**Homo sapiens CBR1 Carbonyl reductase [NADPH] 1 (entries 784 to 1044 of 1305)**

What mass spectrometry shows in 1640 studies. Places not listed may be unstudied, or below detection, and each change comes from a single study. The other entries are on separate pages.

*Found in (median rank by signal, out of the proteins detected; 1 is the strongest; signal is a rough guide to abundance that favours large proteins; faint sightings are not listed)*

- MDA-MB-231-LM2 cells [rank 1300 of 5600 (1 study)]
- 92-1 cells [rank 970 of 2900 (1 study)]
- SW620 cells [rank 1300 of 5000 (6 studies, 640 to 1600)]
- left ventricle myocardium [rank 920 of 2700 (3 studies, 460 to 960)]
- HFE145 cells [rank 880 of 2400 (1 study)]
- KMS-34 cells [rank 1200 of 4700 (1 study)]
- myotubes [rank 900 of 2500 (3 studies, 610 to 1200)]
- Huh7 cells (Homo sapiens with Severe acute respiratory syndrome coronavirus 2) [rank 1400 of 5900 (2 studies, 900 to 1900)]
- wound fluid [rank 500 of 750 (1 study)]
- VM-Cub-1 cells [rank 890 of 2400 (1 study)]
- acute myeloid leukemia cells [rank 1200 of 4300 (1 study)]
- iPSC-derived dopaminergic neurons [rank 1700 of 8800 (1 study)]
- prostate tumor xenograft [rank 710 of 1500 (1 study)]
- iPSC-derived neural cells [rank 1700 of 8300 (1 study)]
- OV231 cells [rank 1600 of 7200 (1 study)]
- prostate tumor orthograft (Homo sapiens with Mus musculus) [rank 1000 of 3000 (1 study)]
- NUGC-4 cells [rank 900 of 2300 (1 study)]
- follicular fluid [rank 580 of 980 (1 study)]
- BxPC-3 cells [rank 1100 of 3300 (3 studies, 680 to 1100)]
- KM12 cells [rank 1400 of 5500 (2 studies, 1000 to 1700)]
- soleus muscle [rank 1300 of 4700 (2 studies, 600 to 2000)]
- THP-1 cells (Homo sapiens with Mycobacterium marinum) [rank 1000 of 3100 (1 study)]
- telencephalic organoids [rank 1500 of 5900 (1 study)]
- CHME3 cells [rank 1200 of 3800 (1 study)]
- frontal lobe [rank 1000 of 3000 (1 study)]
- endometrial organoids [rank 620 of 1100 (1 study)]
- blood serum [rank 700 of 1300 (1 study)]
- lymphoblastoid cells [rank 1200 of 3600 (2 studies, 890 to 1400)]
- umbilical cord blood [rank 900 of 2200 (1 study)]
- BLM cells [rank 1700 of 7700 (1 study)]
- CD4+ CAR-T cells [rank 1400 of 5100 (1 study)]
- cerebrospinal fluid [rank 630 of 1100 (7 studies, 350 to 1100)]
- blood neutrophils [rank 1200 of 3900 (8 studies, middle half 1200 to 1300)]
- HPAC cells [rank 960 of 2400 (3 studies, 780 to 1100)]
- H460 cells [rank 1400 of 4800 (2 studies, 760 to 1900)]
- IMR-32 cells [rank 1100 of 3200 (1 study)]
- cortical plate [rank 1000 of 2600 (1 study)]
- C-33 A cells [rank 730 of 1400 (1 study)]
- THP-1 cells (Homo sapiens with Semliki Forest virus) [rank 1400 of 4900 (1 study)]
- HD-MB03 cells [rank 1300 of 4300 (2 studies, 1100 to 1500)]
- HBLAK cells [rank 980 of 2400 (1 study)]
- OPM-2 cells [rank 1800 of 8100 (1 study)]
- AGS cells [rank 1500 of 5300 (3 studies, 1100 to 1700)]
- fibroblasts (Homo sapiens with Human betaherpesvirus 5) [rank 1700 of 6900 (1 study)]
- RMG-1 cells [rank 1000 of 2500 (1 study)]
- ventricular zone [rank 1000 of 2600 (1 study)]
- HSB-2 cells [rank 1200 of 3300 (1 study)]
- THP-1 macrophages (Homo sapiens with Vaccinia virus) [rank 1800 of 7200 (1 study)]
- astrocytes (Homo sapiens with Severe acute respiratory syndrome coronavirus 2) [rank 1600 of 5600 (1 study)]
- dental plaque (microbial community with Homo sapiens) [rank 1000 of 2500 (1 study)]
- ovarian clear cell carcinoma cells [rank 1600 of 6100 (1 study)]
- NB4 cells [rank 1500 of 4900 (2 studies, 1300 to 1600)]
- Hep3B2.1-7 cells [rank 1800 of 6600 (1 study)]
- BPH1 cells [rank 870 of 1600 (1 study)]
- LUHMES cells [rank 1500 of 4700 (2 studies, 1100 to 1900)]
- cardiac microtissue [rank 1300 of 3300 (1 study)]
- MKN45 cells [rank 1100 of 2400 (1 study)]
- iPSC-derived neuronal cells [rank 2000 of 7600 (1 study)]
- Huh7 cells (Homo sapiens with MERS coronavirus) [rank 1900 of 6900 (1 study)]
- RS4;11 cells [rank 1700 of 5800 (1 study)]
- HLE-B3 cells [rank 1600 of 4600 (1 study)]
- PLB-985 cells [rank 1800 of 5900 (1 study)]
- UT-7 cells [rank 1800 of 5900 (1 study)]
- MO3.13 cells [rank 1300 of 3200 (1 study)]
- hepatic progenitor cells [rank 1400 of 3400 (1 study)]
- astrocytes (Homo sapiens with Human immunodeficiency virus 1 with Severe acute respiratory syndrome coronavirus 2) [rank 1700 of 5600 (1 study)]
- imBMEP-A cells [rank 1400 of 3500 (1 study)]
- PNT1A cells [rank 1700 of 5300 (1 study)]
- chorionic villi [rank 920 of 1500 (1 study)]
- proximal tubular epithelial cells [rank 1900 of 6400 (1 study)]
- LNCaP AI cells [rank 2000 of 6700 (1 study)]
- KM12L4a cells [rank 1800 of 5600 (1 study)]
- stem cell-derived cerebral organoids [rank 1800 of 5600 (1 study)]
- maternal-fetal contact region [rank 840 of 1200 (1 study)]
- neural stem cells [rank 2200 of 8400 (2 studies, 1800 to 2700)]
- aqueous humor [rank 960 of 1500 (2 studies, 630 to 1300)]
- K029A cells [rank 2000 of 6600 (1 study)]
- intracellular in epithelial cells (Pseudomonas aeruginosa with Homo sapiens) [rank 1600 of 4200 (1 study)]
- pluripotent stem cell-derived neurons [rank 1600 of 4100 (1 study)]
- trophectoderm-like cells [rank 2300 of 8600 (1 study)]
- Huh7 cells (Homo sapiens with SARS coronavirus) [rank 2000 of 6500 (1 study)]
- K562 cells [rank 2000 of 6000 (20 studies, middle half 1500 to 2400)]
- amniotic fluid cells [rank 1100 of 1800 (3 studies, 810 to 1400)]
- MCF7 and T47D cells [rank 2200 of 7400 (1 study)]
- HSC-6 cells [rank 1500 of 3200 (1 study)]
- LN-229 cells [rank 1500 of 2900 (1 study)]
- ME-1 cells [rank 2200 of 5800 (1 study)]
- SKM-1 cells [rank 2200 of 6000 (1 study)]
- infected red blood cells (Plasmodium falciparum with Homo sapiens) [rank 1300 of 1900 (1 study)]
- pancreatic stroma [rank 1300 of 2000 (1 study)]
- TIG-3 cells [rank 2500 of 6700 (1 study)]
- decidua [rank 1300 of 1900 (1 study)]
- embryoid bodies [rank 2600 of 7200 (1 study)]
- double-positive cells [rank 2400 of 5800 (1 study)]
- thymus [rank 1700 of 3100 (1 study)]
- neurons [rank 2400 of 5800 (1 study)]
- naive pluripotent stem cells [rank 2100 of 4300 (1 study)]
- 2-cell embryo [rank 2500 of 6100 (1 study)]
- blastocyst [rank 2500 of 5800 (1 study)]
- OCI cells [rank 1800 of 2900 (1 study)]
- germinal vesicle oocytes [rank 2700 of 6000 (1 study)]
- PEO1 cells [rank 2700 of 6300 (1 study)]
- N/TERT-1 keratinocytes [rank 3000 of 6900 (1 study)]
- neural progenitor cells [rank 3000 of 6500 (4 studies, 600 to 4600)]
- low-density neutrophils [rank 2200 of 3200 (1 study)]
- hepatocyte-like cells [rank 2300 of 3300 (1 study)]
- RH36 cells [rank 2600 of 4300 (1 study)]
- T2 cells [rank 3000 of 4700 (1 study)]
- iPSC-derived cardioids [rank 3100 of 4600 (1 study)]
- A2780 cells [rank 4500 of 7300 (1 study)]
- mammary xenograft tumor (Homo sapiens with Mus musculus) [rank 5300 of 8300 (1 study)]

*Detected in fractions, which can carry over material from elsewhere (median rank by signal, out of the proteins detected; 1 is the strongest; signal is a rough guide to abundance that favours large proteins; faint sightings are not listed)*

- brain white matter, myelin [rank 45 of 4600 (1 study)]
- angular gyrus, Sarkosyl-soluble fraction [rank 62 of 4000 (1 study)]
- white matter, extracellular vesicles [rank 71 of 3500 (1 study)]
- MHCC97L cells, extracellular vesicles [rank 47 of 1500 (1 study)]
- spinal cord, synaptoneurosomes [rank 95 of 5500 (1 study)]
- cingulate gyrus, sarkosyl-insoluble fraction [rank 49 of 1100 (1 study)]
- gastric mucus, mucus [rank 52 of 970 (1 study)]
- engineered vascular tissue, soluble extract [rank 160 of 8100 (1 study)]
- liver, S9 fraction [rank 58 of 850 (1 study)]
- spinal cord, insoluble fraction [rank 53 of 690 (1 study)]
- lens, urea-insoluble fraction [rank 41 of 400 (1 study)]
- seminal plasma, extracellular vesicles [rank 100 of 2200 (1 study)]
- engineered vascular tissue, ECM-enriched extract (guanidine) [rank 200 of 7800 (1 study)]
- MHCCLM3 cells, extracellular vesicles [rank 90 of 1500 (1 study)]
- cerebrospinal fluid, extracellular vesicles [rank 51 of 470 (1 study)]
- MHCC97L cells, culture medium [rank 83 of 1100 (1 study)]
- frontal cortex, aggregate-depleted supernatant [rank 100 of 1500 (1 study)]
- fibroblasts, cytosol [rank 230 of 6100 (1 study)]
- fibroblasts, cytosol (Homo sapiens with Murine respirovirus) [rank 220 of 5900 (1 study)]
- primary hepatocytes, culture medium [rank 88 of 870 (1 study)]
- MIA PaCa-2 cells, soluble fraction [rank 140 of 2000 (1 study)]
- cerebral cortex, sarkosyl-insoluble fraction [rank 130 of 1800 (1 study)]
- frontal cortex, sarkosyl-insoluble fraction [rank 120 of 1400 (2 studies, 100 to 140)]
- liver, RIPA-soluble fraction [rank 150 of 2200 (1 study)]
- IMR-90 cells, insoluble fraction [rank 270 of 7300 (1 study)]
- brain, total lysate [rank 110 of 1100 (1 study)]
- liver, RIPA-insoluble fraction [rank 130 of 1600 (1 study)]
- HEK293F cells, cytoplasm [rank 260 of 5700 (1 study)]
- MDA-MB-231 cells, cytosol [rank 230 of 4200 (1 study)]
- skin, cellular extract [rank 140 of 1500 (1 study)]
- LNCaP cells, extracellular vesicles [rank 240 of 3800 (1 study)]
- retina, lysis buffer extract [rank 260 of 4400 (1 study)]
- cerebral cortex, insoluble fraction [rank 140 of 1200 (1 study)]
- HEK293 cells, cytosol [rank 240 of 3500 (1 study)]
- brain, extracellular matrix [rank 140 of 1200 (1 study)]
- cerebral cortex, synaptoneurosomes [rank 300 of 5400 (1 study)]
- subventricular zone, extracellular matrix [rank 110 of 700 (1 study)]
- pancreatic ductal adenocarcinoma cells, secretome [rank 240 of 3100 (1 study)]
- liver, low-speed pellet [rank 260 of 3600 (1 study)]
- HEK293 cells, soluble fraction [rank 290 of 4300 (1 study)]
- aorta, heparin cation exchange peak [rank 190 of 1900 (1 study)]
- hippocampus, extracellular matrix [rank 100 of 500 (1 study)]
- blood, depleted of abundant proteins [rank 150 of 1100 (1 study)]
- HEK293F cells, cytosol [rank 250 of 2900 (1 study)]
- SiHa cells, cytoplasm [rank 220 of 2200 (1 study)]
- kidney tubulointerstitium, extracellular matrix-enriched fraction [rank 190 of 1500 (1 study)]
- Expi293F cells, extracellular vesicles [rank 250 of 2900 (1 study)]
- LoVo cells, culture medium [rank 220 of 2100 (1 study)]
- NCI-H358 cells in decellularized lung scaffold, extracellular matrix extract (Homo sapiens with Rattus norvegicus) [rank 260 of 3000 (1 study)]
- breast adipose tissue, extracellular vesicles [rank 230 of 2300 (1 study)]
- HBEC34-KT cells, culture medium [rank 350 of 5000 (1 study)]
- glioblastoma cells, culture medium [rank 240 of 2300 (2 studies, 180 to 310)]
- liver, microsomes [rank 320 of 3800 (1 study)]
- substantia nigra pars compacta, neuromelanin granules [rank 180 of 1200 (1 study)]
- dental pulp stem cells, culture medium [rank 250 of 2300 (1 study)]
- SW480 cells, culture medium [rank 320 of 3700 (2 studies, 270 to 360)]
- aorta, anion exchange late peak [rank 180 of 1200 (1 study)]
- brain, sarkosyl-insoluble fraction [rank 270 of 2500 (1 study)]
- prefrontal cortex, large extracellular vesicles [rank 170 of 1100 (1 study)]
- RKO cells, culture medium [rank 250 of 2200 (1 study)]
- bronchial epithelial cells, mucus [rank 340 of 4000 (1 study)]
- substantia nigra, neuromelanin granules [rank 230 of 1800 (1 study)]
- SUIT-2 cells, culture medium [rank 240 of 1900 (1 study)]
- parietal cortex, extracellular matrix [rank 130 of 590 (1 study)]
- HT-29 cells, culture medium [rank 260 of 2200 (1 study)]
- PC-3 cells, extracellular vesicles [rank 330 of 3600 (1 study)]
- Brodmann area 39 cortex, sarkosyl-insoluble fraction [rank 190 of 1200 (1 study)]
- nasal epithelial cells, mucus [rank 350 of 4000 (1 study)]
- urine, extracellular vesicles [rank 220 of 1600 (8 studies, middle half 180 to 250)]
- hippocampus, lysis buffer extract [rank 370 of 4300 (1 study)]
- BEAS-2B cells, cytoplasm [rank 350 of 3800 (1 study)]
- frontal cortex, high-speed pellet [rank 190 of 1100 (1 study)]
- cerebral cortex, synaptosomes [rank 170 of 840 (1 study)]
- HNSCC cell lines, culture medium [rank 330 of 3000 (1 study)]
- aorta, whole extract [rank 210 of 1200 (1 study)]
- foreskin fibroblasts, cytoplasm [rank 460 of 5900 (1 study)]
- prefrontal cortex, small extracellular vesicles [rank 130 of 440 (1 study)]
- LN-18 cells, culture medium [rank 140 of 510 (1 study)]
- brain, extracellular vesicles [rank 300 of 2400 (2 studies, 280 to 330)]
- MDA-MB-231 cells, sheddome supernatant [rank 290 of 2100 (1 study)]
- A431 cells, culture medium [rank 210 of 1100 (1 study)]
- HPDE cells, culture medium [rank 280 of 2000 (1 study)]
- HaCaT cells, culture medium [rank 210 of 1100 (1 study)]
- virions (Human betaherpesvirus 5 with Homo sapiens) [rank 310 of 2300 (2 studies)]
- glomerulus, extracellular matrix-enriched fraction [rank 220 of 1100 (1 study)]
- blood serum, depleted of abundant proteins [rank 230 of 1200 (1 study)]
- AsPC-1 cells, culture medium [rank 250 of 1300 (1 study)]
- stomach, ultrafiltrate below 10 kDa [rank 280 of 1700 (1 study)]
- amniotic fluid, extracellular vesicles [rank 400 of 3400 (3 studies, 280 to 480)]
- HepaRG cells, culture medium [rank 170 of 640 (1 study)]
- substantia nigra, synaptosomes [rank 220 of 1100 (1 study)]
- retina, extracellular vesicles [rank 250 of 1300 (1 study)]
- LN-308 cells, culture medium [rank 230 of 1100 (1 study)]
- trophectoderm stem cells, extracellular vesicles [rank 340 of 2300 (1 study)]
- MCF-7 cells, culture medium [rank 170 of 580 (1 study)]
- aorta, anion exchange early peak [rank 260 of 1200 (1 study)]
- glomerulus, cellular fraction [rank 360 of 2300 (1 study)]
- COLO 205 cells, culture medium [rank 360 of 2200 (1 study)]
- lung cancer cell lines, culture medium [rank 490 of 4100 (1 study)]
- SW480 cells, extracellular vesicles [rank 310 of 1600 (2 studies, 290 to 340)]
- stem cells from human exfoliated deciduous teeth, culture medium [rank 360 of 2100 (1 study)]
- HUVEC, culture medium [rank 430 of 3100 (1 study)]
- primary NK cells, extracellular vesicles [rank 330 of 1700 (1 study)]
- kidney organoids, extracellular matrix [rank 470 of 3500 (1 study)]
- MCF-7 cells, extracellular vesicles [rank 310 of 1500 (2 studies, 47 to 570)]
- hippocampus, RIPA buffer extract [rank 520 of 4200 (1 study)]
- IMR-90 cells, soluble fraction [rank 680 of 7100 (1 study)]
- Caco-2 cells, culture medium [rank 370 of 2100 (2 studies, 290 to 450)]
- brain microvascular endothelial cells, extracellular vesicles [rank 320 of 1500 (1 study)]
- H2228 cells, culture medium [rank 300 of 1300 (1 study)]
- pancreatic stellate cells, culture medium [rank 380 of 2100 (1 study)]
- skin, amyloid fibril extract [rank 360 of 1900 (1 study)]
- MDA-MB-468 cells, culture medium [rank 410 of 2400 (1 study)]
- pancreatic cancer cell lines, cell surface [rank 510 of 3600 (1 study)]
- monocyte-derived macrophages, culture medium [rank 260 of 930 (1 study)]
- adipocytes, culture medium [rank 350 of 1600 (1 study)]
- bone marrow mesenchymal stromal cells, culture medium [rank 390 of 1900 (1 study)]
- LAPC-4 cells, extracellular vesicles [rank 660 of 5600 (1 study)]
- MOLM-14 cells, extracellular vesicles [rank 470 of 2800 (1 study)]
- MEG-01 cells, secretome [rank 440 of 2300 (1 study)]
- LS1034 cells, culture medium [rank 680 of 5700 (1 study)]
- AC16 cells, extracellular vesicles [rank 410 of 2000 (1 study)]
- pancreatic cancer cell lines, culture medium [rank 490 of 2900 (2 studies, 490 to 500)]
- H1703 cells, culture medium [rank 310 of 1100 (1 study)]
- H1975 cells, culture medium [rank 330 of 1200 (1 study)]
- HEK293 cells, culture medium [rank 340 of 1300 (1 study)]
- iPSC-derived astrocytes, extracellular vesicles [rank 580 of 3600 (1 study)]
- THP-1 cells, culture medium [rank 430 of 2000 (1 study)]
- retina, RIPA buffer extract [rank 660 of 4600 (1 study)]
- MDA-MB-231 cells, culture medium [rank 510 of 2700 (3 studies, 380 to 680)]
- cancer-associated fibroblasts, culture medium [rank 630 of 4100 (1 study)]
- PANC-1 cells, culture medium [rank 460 of 2200 (2 studies, 400 to 530)]
- bronchoalveolar lavage fluid, depleted of abundant proteins [rank 410 of 1700 (1 study)]
- vascular smooth muscle cells, extracellular vesicles [rank 620 of 3900 (1 study)]
- fibroblasts, culture medium [rank 360 of 1300 (1 study)]
- HT-29 cells, extracellular vesicles [rank 480 of 2300 (1 study)]
- cerebral cortex, microvessels [rank 780 of 6100 (1 study)]
- colorectal cancer organoids, culture medium [rank 610 of 3700 (1 study)]
- cardiac progenitor cells, extracellular vesicles [rank 370 of 1300 (1 study)]
- BxPC-3 cells, culture medium [rank 510 of 2600 (1 study)]
- MIHA cells, extracellular vesicles [rank 430 of 1800 (1 study)]
- HEK293T cells, extracellular vesicles [rank 660 of 4200 (1 study)]
- lung, soluble fraction [rank 500 of 2300 (1 study)]
- HF-TERT fibroblasts, cell surface (Homo sapiens with human cytomegalovirus) [rank 440 of 1700 (1 study)]
- MDA-MB-231 cells, extracellular vesicles [rank 460 of 1900 (3 studies, 200 to 470)]
- MIA PaCa-2 cells, culture medium [rank 540 of 2600 (2 studies, 510 to 570)]
- retinal pigment epithelium, mitochondria-enriched fraction [rank 680 of 4100 (1 study)]
- BJ fibroblasts, protein aggregates [rank 420 of 1500 (1 study)]
- C-33 A cells, cytoplasm [rank 520 of 2300 (1 study)]
- fetal cortex cerebroids, cellular CHAPS-soluble fraction [rank 570 of 2700 (1 study)]